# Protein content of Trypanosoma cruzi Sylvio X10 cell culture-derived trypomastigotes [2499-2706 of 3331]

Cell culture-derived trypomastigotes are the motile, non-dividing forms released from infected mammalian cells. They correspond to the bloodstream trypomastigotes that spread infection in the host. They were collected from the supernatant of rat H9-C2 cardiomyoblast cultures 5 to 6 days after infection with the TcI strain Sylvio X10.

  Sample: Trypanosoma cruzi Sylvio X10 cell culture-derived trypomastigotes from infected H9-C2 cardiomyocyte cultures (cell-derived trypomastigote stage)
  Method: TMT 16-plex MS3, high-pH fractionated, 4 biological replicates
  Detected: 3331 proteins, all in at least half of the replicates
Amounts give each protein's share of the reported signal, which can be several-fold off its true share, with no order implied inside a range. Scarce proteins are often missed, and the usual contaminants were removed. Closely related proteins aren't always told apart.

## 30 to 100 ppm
Uncharacterized protein (C3747_101g86) [A0A2V2WFY7]; D-aminoacyl-tRNA deacylase (C3747_110g88) [A0A2V2WDX8]; Putative inositol/phosphatidylinositol phosphatase (C3747_112g80) [A0A2V2WDH9]; Uncharacterized protein (C3747_116g5) [A0A2V2WHX1]; Putative aldo/keto reductase (C3747_11g398) [A0A2V2XEB3]; Uncharacterized protein (C3747_130g27) [A0A2V2WB76]; Putative calpain-like cysteine peptidase (C3747_133g203c) [A0A2V2W9W3]; RAB GDP dissociation inhibitor alpha (C3747_158g71) [A0A2V2W6L8]; NUP-1 protein (C3747_158g74) [A0A2V2W792]; Putative rac serine-threonine kinase (C3747_175g45) [A0A2V2W5E2]; Serine/threonine-protein phosphatase 4 regulatory subunit 1 (C3747_18g155) [A0A2V2X9T4]; Ubiquitin-fold modifier-conjugating enzyme 1 (C3747_193g31) [A0A2V2W0B9]; Putative mitochondrial RNA binding complex 1 subunit (C3747_19g192) [A0A2V2XER3]; Mitochondrial RNA binding protein (C3747_19g75) [A0A2V2X8J8]; Cystathionine beta-synthase (C3747_207g110) [A0A2V2W194]; Putative TLP18.3, Psb32 and MOLO-1 founding proteins of phosphatase (C3747_20g46) [A0A2V2X7W3]; Ankyrin repeat protein (C3747_258g5) [A0A2V2VMI5]; SBDS-like protein (C3747_25g173) [A0A2V2X5N1]; Glycosyl hydrolase (C3747_25g32) [A0A2V2X5J5]; Putative RNA-binding protein (C3747_284g156c) [A0A2V2UW95].
Methyltransferase type 11 domain-containing protein (C3747_324g15) [A0A2V2V786]; Leishmanolysin-like peptidase (C3747_33g165) [A0A2V2X474]; Putative ATP-dependent RNA helicase (C3747_37g173) [A0A2V2X1M9]; Protein phosphatase (C3747_384g6) [A0A2V2V2V9]; Radial spoke protein 11 (C3747_3g51) [A0A2V2XJV8]; Uncharacterized protein (C3747_3g98) [A0A2V2XKT6]; Putative tyrosine aminotransferase (C3747_41g197) [A0A2V2WZ45]; Uncharacterized protein (C3747_43g150) [A0A2V2VQC7]; DUF2779 domain-containing protein (C3747_43g82) [A0A2V2WY99]; Eukaryotic translation initiation factor 3 30 kDa subunit (C3747_45g160) [A0A2V2WX52]; Putative RNA-binding protein (C3747_47g112) [A0A2V2X2J5]; EF-hand domain-containing protein (C3747_47g91) [A0A2V2WXG8]; Putative retrotransposon hot spot (RHS) protein (C3747_481g9) [A0A2V2UVY7]; Uncharacterized protein (C3747_51g242) [A0A2V2WVD8]; Uncharacterized protein (C3747_57g65) [A0A2V2WU17]; Leucine-rich repeat protein (LRRP) (C3747_60g97) [A0A2V2WU83]; serine O-acetyltransferase (C3747_63g35) [A0A2V2WQV0]; Putative dual specificity protein phosphatase (C3747_7g306) [A0A2V2XIE0]; XPC-binding domain-containing protein (C3747_7g412) [A0A2V2XJ89]; Uncharacterized protein (C3747_90g160) [A0A2V2WKN1].
Uncharacterized protein (C3747_92g78) [A0A2V2WP39]; Uncharacterized protein (C3747_96g14) [A0A2V2WGY3]; Pumilio-repeat, RNA-binding protein (C3747_9g218) [A0A2V2XGS5]; Putative COPII coat assembly protein sec16 (C4B63_10g140) [A0A2V2VSH4]; DNL-type domain-containing protein (C4B63_11g473) [A0A2V2VQC6]; Non-specific serine/threonine protein kinase (C4B63_122g17) [A0A2V2UQ01]; ferroxidase (C4B63_12g24) [A0A2V2VPT2]; Uncharacterized protein (C4B63_12g388) [A0A2V2VSD2]; Putative dihydroorotase (C4B63_134g36) [A0A2V2USE0]; Uncharacterized protein (C4B63_13g143) [A0A2V2VPT3]; Putative iron-sulfur cluster assembly protein (C4B63_13g1708c) [A0A2V2VQJ2]; Uncharacterized protein (C4B63_13g261) [A0A2V2VNP8]; Uncharacterized protein (C4B63_14g222) [A0A2V2VR07]; Putative retrotransposon hot spot (RHS) protein (C4B63_167g34) [A0A2V2UM56]; CRAL-TRIO domain-containing protein (C4B63_17g118) [A0A2V2VMP9]; PPM-type phosphatase domain-containing protein (C4B63_17g249) [A0A2V2VRU2]; Kinase binding protein CGI-121 (C4B63_187g30) [A0A2V2ULL5]; Dynein heavy chain (C4B63_18g172) [A0A2V2VK90]; Amino acid tansporter (C4B63_19g201) [A0A2V2VIZ1]; Uncharacterized protein (C4B63_19g36) [A0A2V2VIF6].
Uncharacterized protein (C4B63_1g44) [A0A2V2W5Y5]; Putative retrotransposon hot spot (RHS) protein (C4B63_201g21) [A0A2V2UPP7]; Uncharacterized protein (C4B63_206g123c) [A0A2V2V3K1]; Putative mitochondrial RNA binding protein (C4B63_20g158) [A0A2V2VHR0]; C2HC/C3H-type domain-containing protein (C4B63_20g195) [A0A2V2VHZ0]; Thioesterase (C4B63_230g14) [A0A2V2UJN8]; Leucine-rich repeat-containing protein (C4B63_23g85) [A0A2V2VFT8]; Putative trans-sialidase, Group II (C4B63_240g5) [A0A2V2UJT6]; Present in the outer mitochondrial membrane proteome 37 (C4B63_243g4) [A0A2V2ULW8]; Protein kinase (C4B63_26g190) [A0A2V2VDK5]; Putative cation transporter (C4B63_26g230) [A0A2V2VGC7]; Uncharacterized protein (C4B63_26g250) [A0A2V2VE33]; Ubiquitin-like modifier-activating enzyme 5 (C4B63_26g266) [A0A2V2VG94]; Uncharacterized protein (C4B63_28g163) [A0A2V2VC47]; Pru domain-containing protein (C4B63_2g54) [A0A2V2W1Y2]; tRNA wybutosine-synthesizing protein 4 (C4B63_2g799) [A0A2V2W4I2]; Double RNA binding domain protein 9 (C4B63_2g96) [A0A2V2W150]; Uncharacterized protein (C4B63_31g220) [A0A2V2VAZ8]; Putative glutamamyl carboxypeptidase (C4B63_336g5) [A0A2V2UJN1]; Nucleoside 2-deoxyribosyltransferase (C4B63_361g14) [A0A2V2UGS5].
Putative retrotransposon hot spot protein (RHS,) (C4B63_37g401) [A0A2V2V7W1]; Putative actin-like protein (C4B63_40g31) [A0A2V2V8Y1]; Putative retrotransposon hot spot (RHS) protein (C4B63_41g299) [A0A2V2V6A2]; Putative bystin (C4B63_42g200) [A0A2V2V4Z3]; Uncharacterized protein (C4B63_42g225) [A0A2V2V5R0]; Serine peptidase (C4B63_42g240) [A0A2V2V5T9]; Guanine nucleotide-binding protein subunit beta-like protein (C4B63_42g250) [A0A2V2V5S5]; Putative mitochondrial RNA binding protein (C4B63_44g192) [A0A2V2V6W5]; Succinate dehydrogenase assembly factor 4, mitochondrial (C4B63_45g1143c) [A0A2V2V3Y8]; Putative glutamamyl carboxypeptidase (C4B63_462g10) [A0A2V2UFG1]; Putative GPI-anchor transamidase subunit 8 (GPI8) (C4B63_4g341) [A0A2V2VZ52]; Uncharacterized protein (C4B63_54g78) [A0A2V2V4Q4]; NADH dehydrogenase [ubiquinone] 1 beta subcomplex subunit 11, mitochondrial (C4B63_56g90) [A0A2V2UZX3]; Vacuolar protein sorting-associated protein 51 homolog (C4B63_58g111) [A0A2V2V3F4]; ATP pyrophosphate-lyase (C4B63_58g51) [A0A2V2V3B4]; Putative MIX protein (C4B63_59g129) [A0A2V2UZF2]; protein-L-isoaspartate(D-aspartate) O-methyltransferase (C4B63_63g54) [A0A2V2V416]; NUC153 domain-containing protein (C4B63_63g58) [A0A2V2UXQ2]; Putative calmodulin (C4B63_6g100) [A0A2V2VW67]; Putative retrotransposon hot spot (RHS) protein (C4B63_73g70) [A0A2V2UWP7].
Pre-mRNA-splicing factor 18 (C4B63_76g136) [A0A2V2UYK9]; Uncharacterized protein (C4B63_7g353) [A0A2V2VV17]; Non-specific serine/threonine protein kinase (C4B63_7g397) [A0A2V2VXV2]; non-specific serine/threonine protein kinase (C4B63_7g98) [A0A2V2VXU6]; Putative ubiquitin hydrolase (C4B63_80g25) [A0A2V2UVG5]; Uncharacterized protein (C4B63_83g70) [A0A2V2UXI6]; Uncharacterized protein (C4B63_83g84) [A0A2V2UUX3]; Putative Archaic translocase of outer membrane 11 kDa subunit (C4B63_84g81) [A0A2V2UTW4]; NUC153 domain-containing protein (C4B63_8g62) [A0A2V2VTN4]; HTH OST-type domain-containing protein (C4B63_93g66) [A0A2V2UTQ0]; CHORD domain-containing protein (C4B63_93g75) [A0A2V2UW51]; Putative retrotransposon hot spot protein (RHS,) (C4B63_94g79) [A0A2V2UT07]; Putative cysteine peptidase, Clan CA, family C51 (C4B63_9g335) [A0A2V2VUF5]; Flagellar attachment zone protein 1 conserved domain-containing protein (C4B63_9g391) [A0A2V2VSS2]; Flagellar attachment zone protein 1 conserved domain-containing protein (C4B63_9g395) [A0A2V2VVY9]; Uncharacterized protein (ECC02_000501) [A0A7J6YI49]; Glycerol-3-phosphate dehydrogenase NAD-dependent N-terminal domain-containing protein (ECC02_001667) [A0A7J6YEV1]; V-type proton ATPase subunit H (ECC02_002101) [A0A7J6YEE5]; Retrotransposon hot spot (RHS) protein (ECC02_002542) [A0A7J6YD06]; AAA+ ATPase domain-containing protein (ECC02_002618) [A0A7J6YCQ5].
Uncharacterized protein (ECC02_004529) [A0A7J6Y8R3]; Elongation of fatty acids protein (ECC02_005042) [A0A7J6Y637]; GAF domain-containing protein (ECC02_005432) [A0A7J6Y4Z7]; Tyrosine aminotransferase (ECC02_007353) [A0A7J6XZQ2]; Uncharacterized protein (ECC02_007471) [A0A7J6XZW4]; Uncharacterized protein (ECC02_009752) [A0A7J6XT24]; Ras-related protein Rab-21 (ECC02_009877) [A0A7J6XRX4]; Eukaryotic translation initiation factor 3 subunit a (MOQ_000399) [K2NIZ2]; Uncharacterized protein (MOQ_000609) [K2NVY8]; dTDP-glucose 4,6-dehydratase, putative (MOQ_001896) [K2NSC7]; Trans-sialidase, putative (MOQ_002422) [K2N2S8]; glycerol kinase (MOQ_004464) [K2N9Z8]; Paraflagellar rod component, putative (MOQ_005557) [K2M6S7]; G domain-containing protein (MOQ_008400) [K2MZR0]; Glutamamyl carboxypeptidase, putative,metallo-peptidase, clan MH, family M18, putative (MOQ_008779) [K2MJZ2]; Putative amino acid transporter PAT12 (Q6QT93); Beta tubulin (Q9UA69); Dynein light chain (Tc00.1047053409117.10) [Q4CMJ0]; Uncharacterized protein (Tc00.1047053476733.10) [Q4CQF5]; NADH-ubiquinone oxidoreductase complex I subunit (Tc00.1047053503453.10) [Q4D8K6].
Mitochondrial RNA binding complex 1 subunit (Tc00.1047053504045.120) [Q4D9S4]; DUF1935 domain-containing protein (Tc00.1047053506195.160) [Q4DXL0]; ESCRT-II complex subunit VPS22 (Tc00.1047053506263.40) [Q4CU49]; Uncharacterized protein (Tc00.1047053506337.150) [Q4DKX5]; DNA-direcetd RNA polymerase II, subunit 9, putative (Tc00.1047053506779.60) [Q4DME4]; Mago nashi-like protein, putative (Tc00.1047053506945.200) [Q4DX80]; Calmodulin, putative (Tc00.1047053506963.90) [Q4DB21]; Retrotransposon hot spot (RHS) protein, putative (Tc00.1047053507843.10) [Q4CLZ8]; Glutaminyl-tRNA synthetase, putative (Tc00.1047053507915.5) [Q4CM48]; Dynamin N-terminal domain-containing protein (Tc00.1047053508321.60) [Q4CYH4]; Uncharacterized protein (Tc00.1047053508355.10) [Q4E3C9]; Chromatin target of PRMT1 protein C-terminal domain-containing protein (Tc00.1047053509033.80) [Q4D9F7]; Protein kinase, putative (Tc00.1047053509099.150) [Q4DNX1]; Protein tyrosine phosphatase, putative (Tc00.1047053509109.120) [Q4DQM4]; Uncharacterized protein (Tc00.1047053509455.114) [Q4DIB5]; Protein-serine/threonine kinase (Tc00.1047053509875.170) [Q4E0C6]; Peptidase, putative (Tc00.1047053509911.90) [Q4DFP8]; RNA-binding protein, putative (Tc00.1047053510149.140) [Q4DHQ1]; Uncharacterized protein (Tc00.1047053510305.50) [Q4DCR3]; Uncharacterized protein (Tc00.1047053511239.10) [Q4DJ44].
AP-2 complex subunit alpha (Tc00.1047053511391.140) [Q4DU60]; Uncharacterized protein (TCDM_00204) [V5BD06]; U3 small nucleolar RNA-associated protein 14 (TCDM_00441) [V5BS61]; Uncharacterized protein (TCDM_00998) [V5DS11]; Serine/threonine protein kinase (TCDM_01191) [V5BQH6]; Vacuolar protein sorting-associated protein (TCDM_01199) [V5BV59]; 6-phosphofructo-2-kinase/fructose-2 (TCDM_01367) [V5DR58]; Nucleolar GTP-binding protein 1 (TCDM_01635) [V5BYN7]; Exosome-associated protein 3 (TCDM_01881) [V5BNH6]; Uncharacterized protein (TCDM_02010) [V5B7M5]; Uncharacterized protein (TCDM_02250) [V5B6V7]; RNA-binding protein (TCDM_02352) [V5BM16]; Uncharacterized protein (TCDM_02478) [V5BLT8]; Uncharacterized protein (TCDM_02587) [V5BR69]; B box-type domain-containing protein (TCDM_02895) [V5BQ77]; Uncharacterized protein (TCDM_04138) [V5DII0]; SB domain-containing protein (TCDM_04417) [V5BQQ0]; ethanolamine kinase (TCDM_04514) [V5BQJ5]; FCP1 homology domain-containing protein (TCDM_04928) [V5BPD9]; Transmembrane protein (TCDM_05149) [V5BES7].
FAD-binding PCMH-type domain-containing protein (TCDM_05168) [V5BEU1]; Uncharacterized protein (TCDM_05287) [V5BEJ2]; Uncharacterized protein (TCDM_05474) [V5DEZ0]; PDEase domain-containing protein (TCDM_05529) [V5BN13]; Translation initiation factor beta propellor-like domain-containing protein (TCDM_06177) [V5BCM0]; Transmembrane 9 superfamily member (TCDM_06297) [V5BCD5]; Phosphatidylserine synthase (TCDM_06750) [V5DC50]; Uncharacterized protein (TCDM_06797) [V5AVX1]; Uncharacterized protein (TCDM_06835) [V5BK82]; Thioredoxin-like fold domain-containing protein (TCDM_06958) [V5DBK9]; tRNA 4-demethylwyosine synthase (AdoMet-dependent) (TCDM_07072) [V5AVD9]; Cytoskeleton associated protein (TCDM_07220) [V5BF17]; PFU domain-containing protein (TCDM_07237) [V5DB29]; RRM domain-containing protein (TCDM_07401) [V5BA09]; Uncharacterized protein (TCDM_07523) [V5DA98]; Uncharacterized protein (TCDM_07641) [V5BE63]; non-specific serine/threonine protein kinase (TCDM_07765) [V5BIE1]; Cilia- and flagella-associated protein 157 (TCDM_07866) [V5BDP8]; Importin N-terminal domain-containing protein (TCDM_08267) [V5BCJ8]; EF-hand domain-containing protein (TCDM_08354) [V5D8G2].
Protein disulfide isomerase (TCDM_08446) [V5ASA4]; Kinesin-like protein (TCDM_08777) [V5D7H9]; Uncharacterized protein (TCDM_10376) [V5B320]; Retrotransposon hot spot (RHS) protein (TCDM_11258) [V5AKH8]; COX assembly mitochondrial protein (TCDM_14188) [V5B834]; Stress-response A/B barrel domain-containing protein (TCDM_14365) [V5AU50]; Uncharacterized protein (TCDM_14410) [V5BFT8]; Uncharacterized protein (TCDM_14439) [V5B330].